## Stool lipids in human vegans versus controlled omnivores (C8 reversed-phase, positive mode)

Long-term vegans who ate their usual diet as outpatients were compared with omnivores who ate a controlled omnivore diet as inpatients. All volunteers took oral vancomycin and neomycin and a polyethylene glycol bowel purge during the roughly two-week study. Stool lipids were profiled by reversed-phase LC-MS in positive mode and combined per volunteer.

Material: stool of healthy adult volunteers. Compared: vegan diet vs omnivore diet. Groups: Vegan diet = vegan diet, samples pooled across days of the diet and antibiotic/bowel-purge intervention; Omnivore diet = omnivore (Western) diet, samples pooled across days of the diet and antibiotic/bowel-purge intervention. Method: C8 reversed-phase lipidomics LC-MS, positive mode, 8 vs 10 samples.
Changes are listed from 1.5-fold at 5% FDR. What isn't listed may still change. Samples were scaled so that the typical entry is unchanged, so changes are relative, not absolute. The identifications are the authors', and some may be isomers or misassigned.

Of 153 compounds compared, 37 were higher and 32 lower in “Vegan diet” than in “Omnivore diet”.

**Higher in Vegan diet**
• TG 42:0 — 9.7-fold, q=3e-05
• TG 58:6 — 7.7-fold, q=0.004
• TG 48:4 — 6.6-fold, q=0.002
• TG 55:2 — 5.6-fold, q=0.0005
• TG 55:3 — 4.9-fold, q=0.0008
• LPE 18:2 — 4.6-fold, q=0.009
• TG 54:8 — 4.4-fold, q=0.002
• TG 52:6 — 3.9-fold, q=0.004
• TG 44:2 — 3.8-fold, q=0.005
• DG 36:3 — 3.4-fold, q=0.0003
• DG 36:4 — 3.3-fold, q=0.0008
• TG 54:3 — 3.2-fold, q=0.0002
• TG 54:2 — 3.1-fold, q=0.0005
• DG 36:2 — 3-fold, q=0.0002
• TG 46:3 — 2.8-fold, q=0.009
• PC 36:4 — 2.7-fold, q=0.006
• LPC 18:2 — 2.6-fold, q=0.003
• TG 54:6 — 2.5-fold, q=0.002
• DG 34:3 — 2.5-fold, q=0.002
• TG 52:2 — 2.4-fold, q=0.0003
• DG 36:1 — 2.4-fold, q=0.0006
• TG 54:5 — 2.4-fold, q=0.0007
• TG 54:4 — 2.4-fold, q=0.0005
• DG 34:2 — 2.3-fold, q=0.001
• TG 52:3 — 2.3-fold, q=0.0005
• LPC 18:1 — 2.2-fold, q=0.004
• TG 52:5 — 2.2-fold, q=0.004
• DG 34:1 — 2.2-fold, q=0.0005
• TG 56:3 — 2.1-fold, q=0.002
• TG 56:4 — 2.1-fold, q=0.005
• TG 54:7 — 2-fold, q=0.004
• PC 36:3 — 2-fold, q=0.02
• PC 36:2 — 2-fold, q=0.02
• TG 53:3 — 2-fold, q=0.002
• TG 56:5 — 1.9-fold, q=0.01
• TG 52:4 — 1.7-fold, q=0.006
• TG 50:2 — 1.6-fold, q=0.008

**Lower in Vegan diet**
• TG 50:0 — 27-fold, q=2e-06
• CE 22:6 — 23-fold, q=3e-05
• TG 52:0 — 20-fold, q=6e-09
• TG 51:0 — 17-fold, q=0.0003
• SM 18:1;O2/18:0 — 6.1-fold, q=0.0003
• TG 49:0 — 5.7-fold, q=0.005
• TG 48:0 — 4.9-fold, q=0.001
• SM 18:1;O2/20:0 — 4.8-fold, q=0.0006
• SM 18:1;O2/14:0 — 4.5-fold, q=0.0005
• CE 16:0 — 4.5-fold, q=0.0001
• CE 22:4 — 4-fold, q=0.005
• Cer 18:1;O2/22:0 — 4-fold, q=0.0008
• CE 22:5 — 3.8-fold, q=0.01
• MG 16:1 — 3.7-fold, q=0.0003
• TG 46:0 — 3.7-fold, q=0.01
• TG 47:0 — 3.3-fold, q=0.02
• PC 34:0 — 3.2-fold, q=0.006
• Sphingosine — 3.2-fold, q=0.0007
• PC 30:0 — 3.1-fold, q=0.004
• SM 18:1;O2/22:0 — 3.1-fold, q=0.009
• Cer 18:1;O2/24:0 — 2.8-fold, q=0.004
• Cer 18:1;O2/16:0 — 2.3-fold, q=0.003
• SM 18:1;O2/16:1 — 2.3-fold, q=0.004
• Cer 18:1;O2/24:1 — 2.2-fold, q=0.05
• CE 20:4 — 2.2-fold, q=0.01
• SM 18:1;O2/16:0 — 2.2-fold, q=0.005
• CE 18:1 — 2.2-fold, q=0.009
• CE 18:2 — 2-fold, q=0.01
• LPC 20:3 — 2-fold, q=0.006
• PC 32:0 — 1.8-fold, q=0.01
• DG 34:0 — 1.7-fold, q=0.002
• DG 36:0 — 1.7-fold, q=0.006

Cholesteryl docosahexaenoate (CE 22:6), whose DHA comes mainly from fish, and sphingomyelins and ceramides, which are abundant in animal foods, are lower in vegans, as are saturated triacylglycerols such as TG 50:0 and 52:0. Polyunsaturated 54-carbon triacylglycerols and 36-carbon diacylglycerols, which fit plant-oil fatty acids, are higher.